**GALNT11 – Polypeptide N-acetylgalactosaminyltransferase 11, Homo sapiens**

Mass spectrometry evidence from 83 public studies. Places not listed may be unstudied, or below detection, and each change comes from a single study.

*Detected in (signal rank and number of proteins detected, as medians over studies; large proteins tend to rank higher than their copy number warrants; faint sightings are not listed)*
* RMG-1 cells; rank 1200 of 2500 (1 study)
* fibroblasts (Homo sapiens with Human betaherpesvirus 5); rank 1900 of 6900 (1 study)
* kidney; rank 1900 of 5400 (2 studies, 1500 to 2300)
* iPSC-derived macrophages; rank 2600 of 9100 (1 study)
* SK-MEL-147 cells; rank 2400 of 8000 (1 study)
* kidney tubules; rank 1900 of 5000 (1 study)
* NCI-H2030 cells; rank 2500 of 7900 (1 study)
* LPS141 cells; rank 2700 of 8200 (1 study)
* A431 cells; rank 2700 of 7900 (1 study)
* kidney tubulointerstitium; rank 2500 of 6800 (1 study)
* colorectal tumor; rank 3100 of 10000 (1 study)
* skull; rank 2200 of 5100 (1 study)
* BLM cells; rank 2700 of 7700 (1 study)
* ovarian carcinoma; rank 2100 of 4400 (1 study)
* NCI-H1975 cells; rank 3000 of 7900 (1 study)
* exocrine pancreas; rank 2700 of 6700 (1 study)
* vertebra; rank 2600 of 5700 (1 study)
* pelvis; rank 2700 of 5400 (1 study)
* renal proximal tubular epithelial cells; rank 3200 of 7500 (1 study)
* renal proximal tubular epithelial cells (Homo sapiens with BK polyomavirus); rank 3300 of 7500 (1 study)
* pancreatic islets; rank 3000 of 5800 (2 studies, 2800 to 3200)
* N/TERT-1 keratinocytes; rank 3500 of 6900 (1 study)
* GP2d cells; rank 3500 of 6700 (1 study)
* lung; rank 4200 of 9800 (2 studies, 2900 to 5600)
* cerebral organoids; rank 3800 of 7700 (2 studies, 3700 to 3800)
* kidney cortex; rank 3500 of 6200 (1 study)
* pelvis bone marrow; rank 3500 of 5500 (1 study)
* K562 cells; rank 4000 of 7200 (2 studies, 3200 to 4800)
* pancreatic tumor; rank 4400 of 8200 (2 studies, 3800 to 5000)
* HEK293 Flp-In cells; rank 4500 of 8400 (1 study)
* SK-MEL-2 cells; rank 4000 of 6600 (1 study)
* cerebral cortex; rank 3700 of 5500 (1 study)
* skin fibroblasts; rank 4400 of 7300 (2 studies, 3800 to 5000)
* T47D cells; rank 4200 of 6900 (1 study)
* MCF7 cells; rank 4500 of 7800 (3 studies, 3200 to 5500)
* A549 cells; rank 4800 of 8600 (2 studies, 3700 to 5900)
* BT-549 cells; rank 4400 of 7000 (1 study)
* induced hepatocytes; rank 4100 of 5900 (1 study)
* BT-20 cells; rank 4800 of 8100 (1 study)
* embryoid bodies; rank 5000 of 8900 (1 study)
* proximal tubular epithelial cells; rank 4300 of 6400 (1 study)
* QBI-293 cells; rank 4600 of 7000 (1 study)
* HEK293 cells; rank 5100 of 8700 (5 studies, 4100 to 7000)
* liver metastasis; rank 4700 of 7000 (1 study)
* NB1 cells; rank 4600 of 6700 (1 study)
* valve interstitial cells; rank 4900 of 7600 (1 study)
* T-REx-293 cells; rank 5300 of 8900 (1 study)
* kidney tubular epithelial cells; rank 5500 of 9200 (1 study)
* HEK293T cells; rank 5000 of 7800 (1 study)
* SH-SY5Y cells; rank 5500 of 9400 (2 studies, 4800 to 6300)
* HAP1 cells; rank 5100 of 7800 (2 studies, 4900 to 5400)
* urothelial cells; rank 5200 of 7500 (1 study)
* Huh7 cells; rank 5900 of 9100 (2 studies, 5000 to 6700)
* foreskin fibroblasts; rank 5900 of 8800 (1 study)
* LNCaP cells; rank 5900 of 8800 (1 study)
* prostate cancer cells; rank 6200 of 9600 (1 study)
* PC-3 cells; rank 6000 of 9000 (1 study)
* Merkel cell carcinoma xenograft tumor (Homo sapiens with Mus musculus); rank 6500 of 11000 (1 study)
* Flp-In T-REx 293 cells; rank 5800 of 8300 (1 study)
* MDA-MB-231 cells; rank 6200 of 9400 (3 studies, 4700 to 6400)
* embryonic stem cells; rank 6300 of 9200 (2 studies, 6200 to 6500)

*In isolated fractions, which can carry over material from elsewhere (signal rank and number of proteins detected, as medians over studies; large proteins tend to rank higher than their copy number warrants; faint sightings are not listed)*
* retinal pigment epithelium, mitochondria-enriched fraction; rank 620 of 4100 (1 study)
* HEK293T cells, extracellular vesicles; rank 700 of 2500 (1 study)

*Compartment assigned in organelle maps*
* golgi apparatus; Flp-In 293 cells, liver, SGBS adipocytes
* Golgi apparatus; iNeurons

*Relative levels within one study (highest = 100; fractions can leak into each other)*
* HCC1569 cells 100, BT-549 cells 52, HCC70 cells 47, MCF7 cells 41, down to LCC2 cells 29
* T47D cells 100, HCC1419 cells 82, MCF7 cells 69, CAL-51 cells 65, down to SUM149PT cells 40
* HCC2157 cells 100, MDA-MB-453 cells 93, BT-549 cells 68, MDA-MB-231 cells 66, down to HCC1599 cells 54

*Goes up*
* 10-week cortical organoids differentiated from human induced pluripotent stem cells vs human induced pluripotent stem cells (UCLiOO017-A-1 line); cortical organoids (IDMA medium) vs undifferentiated iPSCs: quantified only in IDMA organoid (n=3)
* embryoid bodies differentiated from human HS980 embryonic stem cells vs human HS980 embryonic stem cells; embryoid body differentiation vs undifferentiated stem cells: 1.9× (n=3)
* human HEK293T cells; chronic heat stress 39 °C for 1 day vs 37 °C, Hsp90α knockout: 2.2× (n=3)
* human HEK293T cells; chronic heat stress 39 °C for 4 days vs 37 °C, Hsp90β knockout: 1.7× (n=3)
* induced hepatocytes differentiated from human iPSCs in culture vs human induced pluripotent stem cells; induced hepatocytes vs iPSCs, both control: quantified only in iHep control (n=5)
* human hiPSC-derived Ngn2-induced neurons vs human hiPSCs; Ngn2-induced neurons (18 days) vs hiPSCs: 8.6× (n=2)
* H9 human embryonic stem cells differentiating into induced neurons by NGN2 induction; day 1 vs day 0 of neuronal differentiation: 2× (n=2)
* H9 human embryonic stem cells differentiating into induced neurons by NGN2 induction; day 2 vs day 0 of neuronal differentiation: 2.3× (n=2)
* H9 human embryonic stem cells differentiating into induced neurons by NGN2 induction; day 4 vs day 0 of neuronal differentiation: 2.9× (n=2)
* H9 human embryonic stem cells differentiating into induced neurons by NGN2 induction; day 6 vs day 0 of neuronal differentiation: 3.1× (n=2); this study has 3 more such comparisons
* human induced pluripotent stem cells differentiated into keratinocytes in culture; day 17 of differentiation vs day 0: 2.6× (n=5)
* human KOLF2.1J iPSCs differentiated into neurons in culture; day 3 of neuronal differentiation vs undifferentiated iPSCs: 2.7× (n=5)
* human KOLF2.1J iPSCs differentiated into neurons in culture; day 7 of neuronal differentiation vs undifferentiated iPSCs: 3.6× (n=5)
* human KOLF2.1J iPSCs differentiated into neurons in culture; day 10 of neuronal differentiation vs undifferentiated iPSCs: 3.2× (n=5)
* human KOLF2.1J iPSCs differentiated into neurons in culture; day 14 of neuronal differentiation vs undifferentiated iPSCs: 2.5× (n=5); this study has 2 more such comparisons
* human Ff-I01 iPSCs differentiated into hepatocyte-like cells in 2D culture; day 7 of differentiation vs day 0 iPSCs: 2.3× (n=3)
* human Ff-I01 iPSCs differentiated into hepatocyte-like cells in 2D culture; day 9 of differentiation vs day 0 iPSCs: 2.9× (n=3)
* human Ff-I01 iPSCs differentiated into hepatocyte-like cells in 2D culture; day 11 of differentiation vs day 0 iPSCs: 2.7× (n=3)
* human Ff-I01 iPSCs differentiated into hepatocyte-like cells in 2D culture; day 13 of differentiation vs day 0 iPSCs: 4.3× (n=3); this study has 2 more such comparisons
* human LNCaP cells grown in charcoal-stripped serum medium; 10 nM R1881 vs ethanol vehicle: 2× (n=3)
* human pancreatic ductal adenocarcinoma cells; sotorasib (5 days) vs DMSO: 5.8× (n=3)
* human pancreatic ductal adenocarcinoma cells; JWJ-01-306 (5 days) vs DMSO: 6.1× (n=3)
* human PaTu-8902 pancreatic cancer cells; 500 nM brequinar (7 days) vs DMSO: 1.4× (n=3)

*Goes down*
* human HEK cells with inducible His-tagged SPG7; doxycycline-induced SPG7 E409Q vs uninduced (DMSO): 1.6× (n=5)
* human HEK293T cells; chronic heat stress 39 °C for 4 days vs 37 °C, wild type: 2.1× (n=3)
* human K029A melanoma cells; chronic BRAF-inhibitor resistant vs parental, both DMSO-treated: 1.8× (n=3)
* early-stage non-small cell lung cancer tumours; large cell neuroendocrine carcinoma vs adenocarcinoma: 1.3× (n=10)
* human SH-SY5Y neuroblastoma cells; differentiated vs undifferentiated, wild type: quantified only in Undiff WT (n=3)

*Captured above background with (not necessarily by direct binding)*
* anti-FLAG pull-downs from human Huh7 cells expressing FLAG-tagged dengue virus envelope protein; wild-type envelope pull-down vs control pull-down: quantified only in Huh7 WT E (n=3)
* anti-FLAG pull-downs from human Huh7 cells expressing FLAG-tagged dengue virus envelope protein; E273T envelope pull-down vs control pull-down: quantified only in Huh7 E273T (n=3)

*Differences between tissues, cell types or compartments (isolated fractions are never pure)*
* Homo sapiens A549 cells; late vs early endosomes, infected without amphotericin B: 3× lower (n=3)
* Homo sapiens CD4+ T cells; membrane/organelle fraction vs cytosol, resting cells: 4.1× higher (n=3)